## SRP14, Signal recognition particle 14, Sus scrofa

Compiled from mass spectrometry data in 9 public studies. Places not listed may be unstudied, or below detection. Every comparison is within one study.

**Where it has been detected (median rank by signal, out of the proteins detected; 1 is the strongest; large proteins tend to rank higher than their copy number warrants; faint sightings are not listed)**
* pancreas [#1200 of 6500 (2 studies, 660 to 1700)]
* pituitary gland [#1800 of 6400 (1 study)]
* duodenum [#1400 of 3500 (1 study)]
* pancreatic ductal organoids [#2100 of 8300 (1 study)]
* stomach pylorus [#1300 of 3000 (1 study)]
* cecum [#1400 of 3500 (1 study)]
* liver [#2300 of 5600 (1 study)]
* lung [#2400 of 6100 (1 study)]
* jejunum [#1900 of 3500 (1 study)]
* ileum [#1900 of 3300 (1 study)]
* heart left ventricle [#2100 of 3500 (1 study)]
* distal colon [#2100 of 3200 (1 study)]
* longissimus dorsi muscle [#3200 of 5100 (1 study)]